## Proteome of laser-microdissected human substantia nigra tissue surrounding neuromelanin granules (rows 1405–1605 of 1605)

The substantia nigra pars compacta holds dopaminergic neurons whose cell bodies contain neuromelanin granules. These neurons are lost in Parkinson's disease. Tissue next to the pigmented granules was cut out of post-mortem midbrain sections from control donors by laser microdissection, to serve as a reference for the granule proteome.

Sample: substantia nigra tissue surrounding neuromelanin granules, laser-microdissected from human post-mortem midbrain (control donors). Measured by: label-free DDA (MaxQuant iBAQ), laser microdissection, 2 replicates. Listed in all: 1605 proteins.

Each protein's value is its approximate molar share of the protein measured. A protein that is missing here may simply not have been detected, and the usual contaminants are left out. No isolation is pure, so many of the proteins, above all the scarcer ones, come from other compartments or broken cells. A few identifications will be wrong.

| gene name | accession | amount (ppm) | usual location |
| --- | --- | --- | --- |
| PSMC2 | P35998 | 6.9 | cytoplasm |
| EFTUD2 | Q15029 | 6.9 | nucleus |
| RHOT1 | Q8IXI2 | 6.9 | mitochondrion |
| SLC9A1 | P19634 | 6.9 | cell membrane and basolateral cell membrane |
| CRKL | P46109 | 6.9 |  |
| CNN3 | Q15417 | 6.8 |  |
| HSD17B8 | Q92506 | 6.8 | mitochondrion |
| OGDHL | Q9ULD0 | 6.8 | mitochondrion |
| AP3M1 | Q9Y2T2 | 6.8 | Golgi and cytoplasmic vesicle membrane |
| TLN1 | Q9Y490 | 6.8 | cell projection and ruffle membrane |
| DDX3X | O00571 | 6.8 | cell membrane and nucleus |
| ATP2B3 | Q16720 | 6.8 | cell membrane and presynaptic cell membrane |
| ATXN10 | Q9UBB4 | 6.7 | cytoplasm and perinuclear region |
| CAPS | Q13938 | 6.7 | cytoplasm |
| VCL | P18206 | 6.6 | cell membrane and cell junction |
| NDUFAF4 | Q9P032 | 6.6 | mitochondrion and membrane |
| CHGB | P05060 | 6.5 | secreted |
| CASKIN1 | Q8WXD9 | 6.4 | cytoplasm |
| ME3 | Q16798 | 6.4 | mitochondrion |
| EPB41 | P11171 | 6.4 | cytoplasm and cytoskeleton |
| HLA-A | P04439 | 6.4 | cell membrane and endoplasmic reticulum |
| PLPBP | O94903 | 6.3 |  |
| CORO2B | Q9UQ03 | 6.3 | cytoplasm and cytoskeleton |
| DDX5 | P17844 | 6.3 | nucleus and nucleolus |
| PSME1 | Q06323 | 6.3 |  |
| NUDCD3 | Q8IVD9 | 6.2 |  |
| RBMX | P38159 | 6.2 | nucleus |
| SLC6A1 | P30531 | 6.2 | cell membrane and presynapse |
| C2CD2L | O14523 | 6.2 | endoplasmic reticulum and cell membrane |
| DGLUCY | Q7Z3D6 | 6.2 | mitochondrion |
| RPN2 | P04844 | 6.1 | endoplasmic reticulum |
| FSD1 | Q9BTV5 | 6 | cytoplasm and cytoskeleton |
| PPP2R5D | Q14738 | 5.9 | cytoplasm and nucleus |
| RETREG2 | Q8NC44 | 5.9 | endoplasmic reticulum |
| CTNNA2 | P26232 | 5.9 | cell membrane and cytoplasm |
| LAMB2 | P55268 | 5.9 | secreted and extracellular space |
| METAP2 | P50579 | 5.9 | cytoplasm |
| LRPPRC | P42704 | 5.8 | mitochondrion and nucleus |
| MYT1 | Q01538 | 5.7 | nucleus |
| CUL3 | Q13618 | 5.6 | nucleus and Golgi |
| PPP4R3A | Q6IN85 | 5.6 | cytoplasm and cytoskeleton |
| COL4A1 | P02462 | 5.6 | secreted and extracellular space |
| CSE1L | P55060 | 5.5 | cytoplasm and nucleus |
| PRCP | P42785 | 5.5 | lysosome |
| LAMC1 | P11047 | 5.4 | secreted and extracellular space |
| CORO1B | Q9BR76 | 5.4 | cytoplasm and cytoskeleton |
| TJP2 | Q9UDY2 | 5.4 | cell junction and adherens junction |
| GNL1 | P36915 | 5.4 |  |
| PTRH2 | Q9Y3E5 | 5.3 | mitochondrion |
| CIRBP | Q14011 | 5.3 | nucleus and nucleoplasm |
| CHL1 | O00533 | 5.2 | cell membrane and secreted |
| MYH9 | P35579 | 5.2 | cytoplasm and cytoskeleton |
| VPS13C | Q709C8 | 5.2 | mitochondrion and lipid droplet |
| ACTR10 | Q9NZ32 | 5.2 | cytoplasm and cytoskeleton |
| KIF13B | Q9NQT8 | 5.2 | cytoplasm and cytoskeleton |
| CLASP2 | O75122 | 5.2 | cytoplasm and cytoskeleton |
| ESYT1 | Q9BSJ8 | 5.2 | endoplasmic reticulum and cell membrane |
| GSPT1/GSPT2 | P15170 | 5.1 |  |
| ATAD1 | Q8NBU5 | 5.1 | mitochondrion and peroxisome |
| TNS1/TNS3/TNS2 | Q9HBL0 | 5 | cell surface and cell junction |
| DHX9 | Q08211 | 5 | nucleus and nucleoplasm |
| SYNPO2 | Q9UMS6 | 4.9 | nucleus and cytoplasm |
| SLC4A1 | P02730 | 4.9 | cell membrane and basolateral cell membrane |
| MAP4K4/TNIK/MINK1 | O95819 | 4.9 | cytoplasm |
| PSMD2 | Q13200 | 4.9 |  |
| FUNDC2 | Q9BWH2 | 4.9 | mitochondrion and nucleus |
| SNX6 | Q9UNH7 | 4.8 | early endosome and early endosome membrane |
| ACOX1 | Q15067 | 4.8 | peroxisome |
| MARS1 | P56192 | 4.7 | cytoplasm and cytosol |
| EMC2 | Q15006 | 4.7 | endoplasmic reticulum |
| B4DLN1 | B4DLN1 | 4.6 |  |
| CNTNAP2 | Q9UHC6 | 4.6 | membrane and cell projection |
| CNPY2 | F8VXJ7 | 4.6 |  |
| SRCIN1 | Q9C0H9 | 4.6 | cytoplasm and cytoskeleton |
| CHID1 | Q9BWS9 | 4.5 | secreted and lysosome |
| LRRC59 | Q96AG4 | 4.5 | microsome membrane and endoplasmic reticulum |
| ERO1A | Q96HE7 | 4.5 | endoplasmic reticulum and Golgi |
| MTX1 | Q13505 | 4.5 | membrane and mitochondrion |
| SLK | Q9H2G2 | 4.4 | cytoplasm |
| SPTBN2 | O15020 | 4.4 | cytoplasm and cytoskeleton |
| IGSF1 | Q8N6C5 | 4.4 | membrane and secreted |
| HNRNPL | P14866 | 4.3 | nucleus and nucleoplasm |
| ILF3 | Q12906 | 4.2 | nucleus and nucleolus |
| NAE1 | Q13564 | 4.2 | cell membrane |
| SARS2 | Q9NP81 | 4.1 | mitochondrion |
| PRMT1 | Q99873 | 4.1 | nucleus and nucleoplasm |
| IRGQ | Q8WZA9 | 4.1 | lysosome and cytoplasmic vesicle |
| PRMT5 | O14744 | 4.1 | cytoplasm and nucleus |
| APPL1 | Q9UKG1 | 4 | early endosome membrane and nucleus |
| CPT1A | P50416 | 4 | mitochondrion |
| GDAP1L1 | Q96MZ0 | 4 |  |
| ADAM22 | Q9P0K1 | 4 | cell membrane and cell projection |
| CKAP5 | Q14008 | 3.9 | cytoplasm and cytoskeleton |
| CBS | P35520 | 3.9 | cytoplasm and nucleus |
| SACM1L | Q9NTJ5 | 3.9 | endoplasmic reticulum and Golgi |
| FARP1 | Q9Y4F1 | 3.8 | cell membrane and synapse |
| CTNND2 | Q9UQB3 | 3.8 | nucleus and cell junction |
| HSPBP1 | Q9NZL4 | 3.7 |  |
| CNTN2 | Q02246 | 3.6 | cell membrane |
| GAA | P10253 | 3.6 | lysosome |
| AHNAK | Q09666 | 3.6 | nucleus |
| PRPSAP1 | Q14558 | 3.6 |  |
| ADCY5 | O95622 | 3.6 | cell membrane and cell projection |
| RP2 | O75695 | 3.6 | cell membrane and cell projection |
| ABCD3 | P28288 | 3.5 | peroxisome |
| HYOU1 | Q9Y4L1 | 3.5 | endoplasmic reticulum |
| ABHD16A | O95870 | 3.5 | membrane |
| NCAN | O14594 | 3.4 | secreted |
| STXBP3 | O00186 | 3.4 | cytoplasm and cytosol |
| ITGAV | P06756 | 3.3 | cell membrane and cell junction |
| MYLK | Q15746 | 3.3 | cytoplasm and cell projection |
| DMXL2 | Q8TDJ6 | 3.3 | cytoplasmic vesicle and secretory vesicle |
| CASK | O14936 | 3.3 | nucleus and cytoplasm |
| HDGF | P51858 | 3.3 | nucleus and cytoplasm |
| RAB11FIP5 | Q9BXF6 | 3.3 | cytoplasm and recycling endosome membrane |
| TNPO1 | Q92973 | 3.2 | cytoplasm and nucleus |
| BAG6 | P46379 | 3.1 | cytoplasm and cytosol |
| ACAD8 | Q9UKU7 | 3.1 | mitochondrion |
| NT5C2 | P49902 | 3.1 | cytoplasm and cytosol |
| RNASET2 | O00584 | 3 | secreted and lysosome |
| MECP2 | P51608 | 3 | nucleus |
| AGPAT3 | Q9NRZ7 | 3 | endoplasmic reticulum and nucleus |
| SPAG9 | O60271 | 3 | cytoplasm and perinuclear region |
| RPS6KA1/RPS6KA2 | Q15418 | 3 | nucleus and cytoplasm |
| ADAM10 | O14672 | 3 | cell membrane and Golgi |
| SEL1L | Q9UBV2 | 2.9 | endoplasmic reticulum |
| FLNB | O75369 | 2.9 | cytoplasm and cell cortex |
| PICALM | Q13492 | 2.9 | cell membrane and membrane |
| RANGAP1 | P46060 | 2.8 | cytoplasm and nucleus |
| HEXB | P07686 | 2.8 | lysosome and cytoplasmic vesicle |
| KPNA6/KPNA5 | O60684 | 2.8 |  |
| MX1/MX2 | P20591 | 2.8 | cytoplasm and endoplasmic reticulum |
| ANK3 | Q12955 | 2.8 | cytoplasm and cytoskeleton |
| SLC6A3 | Q01959 | 2.8 | cell membrane and cell projection |
| G3BP2 | Q9UN86 | 2.7 | cytoplasm and stress granule |
| ANXA4 | P09525 | 2.6 | zymogen granule membrane |
| NT5DC1 | Q5TFE4 | 2.6 |  |
| XPO1 | O14980 | 2.5 | cytoplasm and nucleus |
| GMPPB | Q9Y5P6 | 2.5 | cytoplasm |
| TPBG | Q13641 | 2.5 | cell membrane |
| CTNNA1 | P35221 | 2.5 | cytoplasm and cytoskeleton |
| DBT | P11182 | 2.3 | mitochondrion |
| ITGB1 | P05556 | 2.3 | cell membrane and cell projection |
| TXNRD1 | Q16881 | 2.3 | cytoplasm and nucleus |
| SND1 | Q7KZF4 | 2.3 | cytoplasm and nucleus |
| GPR158 | Q5T848 | 2.3 | cell membrane and postsynaptic cell membrane |
| TKFC | Q3LXA3 | 2.2 |  |
| DPP10 | Q8N608 | 2.2 | cell membrane |
| ATP9A | O75110 | 2.2 | early endosome membrane and recycling endosome membrane |
| TGM2 | P21980 | 2.2 | cytoplasm and cytosol |
| PRKAR1B | P31321 | 2.1 | cell membrane |
| TWF2 | Q6IBS0 | 2.1 | cytoplasm and cytoskeleton |
| PTBP2 | Q9UKA9 | 2.1 | nucleus |
| LARS1 | Q9P2J5 | 2 | cytoplasm |
| TBCD | Q9BTW9 | 2 | cell junction and tight junction |
| USP9X | Q93008 | 2 | cytoplasm and cytosol |
| TSNAX | Q99598 | 1.9 | cytoplasm and perinuclear region |
| CACNA2D2 | Q9NY47 | 1.9 | membrane |
| DST | Q03001 | 1.9 | cytoplasm and cytoskeleton |
| TLN2 | Q9Y4G6 | 1.8 | cytoplasm and cell junction |
| RABL6 | Q3YEC7 | 1.8 | cytoplasm and nucleus |
| STAT1 | P42224 | 1.8 | cytoplasm and nucleus |
| OSBPL8 | Q9BZF1 | 1.8 | endoplasmic reticulum and nucleus |
| PARP1 | P09874 | 1.8 | chromosome and nucleus |
| SEC31A | O94979 | 1.8 | cytoplasm and cytoplasmic vesicle |
| GSDME | O60443 | 1.8 | cell membrane and cytoplasm |
| MTCL3 | Q5TF21 | 1.7 | membrane |
| KIF1A | Q12756 | 1.7 | cytoplasm and cytoskeleton |
| OGT | O15294 | 1.7 | nucleus and cytoplasm |
| CLIP2 | Q9UDT6 | 1.7 | cytoplasm and cytoskeleton |
| RAB3GAP2 | Q9H2M9 | 1.7 | cytoplasm and endoplasmic reticulum |
| RARS1 | P54136 | 1.6 | cytoplasm and cytosol |
| VARS1 | P26640 | 1.6 |  |
| EPRS1 | P07814 | 1.5 | cytoplasm and cytosol |
| CAST | P20810 | 1.5 |  |
| RABEP1 | Q15276 | 1.5 | cytoplasm and early endosome |
| ROCK2 | O75116 | 1.4 | cytoplasm and cell membrane |
| ESYT2 | A0FGR8 | 1.4 | cell membrane and endoplasmic reticulum |
| HEATR1 | Q9H583 | 1.4 | nucleus and nucleolus |
| MYH14 | Q7Z406 | 1.3 |  |
| MED17 | Q9NVC6 | 1.3 | nucleus |
| SBF1 | O95248 | 1.3 | cytoplasm and perinuclear region |
| TIMM44 | O43615 | 1.3 | mitochondrion |
| AGAP3/AGAP1 | Q96P47 | 1.2 | cytoplasm |
| MADD | Q8WXG6 | 1.2 | cell membrane and cytoplasm |
| EEA1 | Q15075 | 1.2 | cytoplasm and early endosome membrane |
| TJP1 | Q07157 | 1.1 | cell membrane and cell junction |
| MAPK8IP3 | Q9UPT6 | 1.1 | cytoplasm and Golgi |
| HSPG2 | P98160 | 1 | secreted and extracellular space |
| WDR7 | Q9Y4E6 | 0.95 |  |
| OSBPL1A | Q9BXW6 | 0.9 | late endosome |
| XPO7 | Q9UIA9 | 0.9 | cytoplasm and nucleus |
| IQGAP1 | P46940 | 0.82 | cell membrane and nucleus |
| UGGT1 | Q9NYU2 | 0.7 | endoplasmic reticulum |
| KTN1 | Q86UP2 | 0.69 | endoplasmic reticulum |
| PCLO | Q9Y6V0 | 0.67 | presynaptic active zone |
| CUL4B | Q13620 | 0.67 | cytoplasm and nucleus |
| AGL | P35573 | 0.66 | cytoplasm |
| BSN | Q9UPA5 | 0.63 | cytoplasm and presynaptic active zone |
| AHNAK2 | Q8IVF2 | 0.45 | nucleus |
| MACF1 | Q9UPN3 | 0.26 | cytoplasm and cytoskeleton |